Mus musculus Galnt3 – Polypeptide N-acetylgalactosaminyltransferase 3 [P70419]

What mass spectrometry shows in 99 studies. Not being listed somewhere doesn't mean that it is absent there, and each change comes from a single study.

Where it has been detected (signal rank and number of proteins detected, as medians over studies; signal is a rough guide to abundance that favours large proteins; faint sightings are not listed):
- colon epithelial cells: #800 of 4700 (5 studies, 380 to 1900)
- intestinal epithelial cells: #1100 of 7300 (1 study)
- round spermatids: #1000 of 6100 (2 studies, 930 to 1200)
- proximal colon: #1100 of 5900 (1 study)
- gastric epithelial cells: #1100 of 4400 (1 study)
- colon epithelium (Mus musculus with Citrobacter rodentium): #1300 of 6300 (1 study)
- lacrimal gland: #640 of 1500 (1 study)
- large intestine: #1500 of 7300 (1 study)
- tear fluid: #680 of 1300 (2 studies, 540 to 820)
- Paneth cells (Mus musculus with Salmonella enterica): #1300 of 4600 (1 study)
- Paneth cells: #1400 of 4600 (1 study)
- sublingual gland: #1300 of 3900 (1 study)
- small cell lung cancer cells: #1600 of 5700 (1 study)
- submandibular gland: #1300 of 3900 (1 study)
- kidney tubules: #1800 of 6100 (2 studies)
- splenic red pulp macrophages: #1900 of 6400 (1 study)
- distal colon: #1900 of 6000 (1 study)
- stomach: #2200 of 7400 (2 studies, 2100 to 2300)
- sperm: #1700 of 4200 (3 studies, 940 to 2300)
- colon: #1700 of 3700 (8 studies, middle half 1300 to 2100)
- intestinal crypts: #1900 of 3800 (2 studies, 1800 to 1900)
- testis: #2300 of 5500 (6 studies, 2000 to 6900)
- intestinal organoids: #2300 of 5300 (2 studies, 1800 to 2800)
- ileum: #2500 of 6100 (1 study)
- nucleus pulposus: #2200 of 4300 (1 study)
- pancreatic cancer cells: #2800 of 7100 (1 study)
- pancreatic cancer organoids: #2400 of 5100 (1 study)
- liver-recruited macrophages: #2300 of 4600 (1 study)
- small intestine epithelium: #2500 of 4200 (2 studies)
- alveolar macrophages: #2400 of 4000 (1 study)
- pancreas: #3300 of 7400 (2 studies, 3200 to 3500)
- kidney medullary cells: #2600 of 4200 (1 study)
- intestine: #3600 of 8000 (1 study)
- kidney: #3100 of 5800 (16 studies, middle half 2500 to 3200)
- small intestine: #3200 of 6000 (2 studies, 3000 to 3300)
- CD8+ T cells: #3400 of 6700 (4 studies, 2800 to 4300)
- T-cell blasts: #2700 of 4100 (1 study)
- LM3 cells: #3300 of 5800 (1 study)
- T cells: #3800 of 7400 (1 study)
- astrocytes: #3500 of 6200 (1 study)
- jejunum: #4200 of 7600 (2 studies, 3000 to 5300)
- cytotoxic T cells: #3900 of 6600 (3 studies, 3000 to 4500)
- Th17 cells: #3800 of 6000 (1 study)
- immortalized bone marrow-derived macrophages: #3500 of 5100 (1 study)
- bone marrow: #4700 of 7600 (2 studies, 4300 to 5100)
- microglia: #4600 of 7400 (1 study)
- spermatogonia: #4600 of 7300 (1 study)
- spleen: #5600 of 8300 (3 studies, 3700 to 5700)
- spinal cord macrophages: #5700 of 8400 (1 study)
- lung: #6700 of 9700 (1 study)
- brain: #7400 of 11000 (1 study)

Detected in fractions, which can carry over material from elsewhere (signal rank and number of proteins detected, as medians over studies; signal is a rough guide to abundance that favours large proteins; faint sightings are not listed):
- kidney, integral membranes: #290 of 1700 (1 study)
- intestine, integral membranes: #450 of 1900 (1 study)
- T-cell blasts, exosomes: #920 of 3100 (1 study)
- T-cell blasts, T-cell immunological synaptosomes: #950 of 3300 (1 study)

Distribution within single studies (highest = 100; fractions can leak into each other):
- kidney 100, liver 34, brain 25
- large intestine 100, stomach 70, kidney 40, spleen 30, down to lung 18
- fractions of 4T1 cells: motile vesicles 100, 2800 g pellet 57, large extracellular vesicles 14, blebbisomes 14, down to small extracellular vesicles 8

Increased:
- primary CD4+ T cells from mice transduced with a Foxk1 vector vs primary CD4+ T cells from mice transduced with an empty vector | FOXK1 overexpression vs empty vector, both activated with CD3/CD28 for 24 h | 1.6-fold (n=4)
- primary CD4+ T cells from mice transduced with a Foxk1 vector vs primary CD4+ T cells from mice transduced with an empty vector | FOXK1 overexpression vs empty vector, both activated with CD3/CD28 for 48 h | 1.8-fold (n=4)
- primary CD4+ T cells from mice transduced with an empty vector | CD3/CD28 activation for 48 h vs non-stimulated, empty vector | 2-fold (n=4)
- CD8+ T cells from wild-type mice | CD3/CD28 stimulation for 48 h vs not stimulated, Foxk1 knockout | quantified only in KO 48 h (n=4)
- EpCAM+ colonic epithelial cells sorted from distal colon of C57BL/6 mice | wild-type C. rodentium-attached cells (6 dpi) vs uninfected | 1.9-fold (n=3)
- EpCAM+ colonic epithelial cells sorted from distal colon of C57BL/6 mice | CRM12 C. rodentium-attached cells (6 dpi) vs uninfected | 1.7-fold (n=3)
- cultured mouse cells with wild-type ZNG1 | Beng50 vs untreated, wild-type cells | 2.4-fold (n=4)
- mouse embryonic stem cells (E14TG2a) differentiated towards epiblast-like cells | 48 h of epiblast-like cell induction vs untreated | quantified only in 48 h (n=4)
- mouse embryonic stem cells (E14TG2a) differentiated towards epiblast-like cells | 72 h of epiblast-like cell induction vs untreated | quantified only in 72 h (n=4)
- mouse EPP2 pancreatic cancer cells with doxycycline-induced Cas9 | Elp3 knockout vs control, both with 50 nM rapamycin | 1.7-fold (n=5)
- mouse embryonic stem cell-derived gastruloids | 72 h vs 0 h | quantified only in 72 h (n=3)
- mouse embryonic stem cell-derived gastruloids | 96 h vs 0 h | quantified only in 96 h (n=3)
- immortalized adult-derived mouse microglial (IMG) cells | LPS (24 h) vs untreated, in wild type cells | 1.8-fold (n=3)
- immortalized adult-derived mouse microglial (IMG) cells | LPS (24 h) vs untreated, in Kdm5b knockout cells | 2.6-fold (n=3)
- immortalized adult-derived mouse microglial (IMG) cells | Kdm5b knockout pool vs wild type, both with 50 mM ethanol for 24 h | 2.6-fold (n=3)
- intestinal epithelial cells isolated from the colon of mice | wild-type Citrobacter rodentium infection vs uninfected | 1.3-fold (n=2)
- Lin-negative leukemia stem cells sorted from spleens of leukemic mice | Slc6a6 (TauT) knockout vs wild type | 3-fold (n=5)
- back skin of adult mice | imiquimod with vehicle gel vs vehicle gel only | 1.8-fold (n=6)
- sorted male germ cells from mouse testis | early diplotene vs late pachytene spermatocytes | 1.5-fold (n=3)
- murine T cells | hypoxia vs normoxia, wild type | 1.8-fold (n=4)

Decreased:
- CD8 T cells sorted from lymph nodes of P14 TCR-transgenic mice after in vitro peptide stimulation | PD184352 (2 uM) vs no inhibitor, both GP33-stimulated for 24 h | 3-fold (n=3)
- mini-gut organoids grown from mouse Lgr5+ intestinal stem cells in Matrigel | differentiated enterocyte-like state (Wnt inhibition with IWP-2) vs crypt-like state (Wnt stimulation with CHIR99021) | 1.7-fold (n=3)
- mini-gut organoids grown in Matrigel from mouse Lgr5+ intestinal stem cells | differentiated (Wnt inhibition, IWP-2) vs crypt-like (Wnt stimulation, CHIR99021) | 1.7-fold (n=3)
- tear fluid of C57BL/6 mice | female vs male, in young mice | quantified only in young male (n=9)
- testis of 11-month-old male mice | human aromatase overexpression (AROM+) vs wild type | 1.8-fold (n=3)
- testis of six-week-old male C57 mice | NHWD870 (4 mg/kg, 3 weeks) vs untreated | 1.3-fold (n=3)

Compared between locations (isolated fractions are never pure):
- extracellular vesicles from mouse 4T1 breast cancer cells | MoVes vs small EVs | 13-fold higher (n=3)
- extracellular vesicles from mouse 4T1 breast cancer cells | MoVes vs large EVs | 6.2-fold higher (n=3)
- Mus musculus | distal vs proximal colon epithelium | quantified only in proximal colon (n=4)
- Mus musculus | kidney vs brain | 3.9-fold higher (n=2)
- Mus musculus T-cell blasts | exosomes vs parental cell lysate | 7.6-fold higher (n=3)
- Mus musculus T-cell blasts | TIS vs parental cell lysate | 6.1-fold higher (n=3)

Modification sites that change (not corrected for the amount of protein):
- T581 O-GalNAc glycosylation (P70419): submandibular gland of six-month-old female mice | Galnt3 knockout vs wild type | 2.4-fold lower (n=2)
- T581 O-GalNAc glycosylation (P70419): submandibular gland of six-month-old male mice | Galnt3 knockout vs wild type | 250-fold lower (n=2)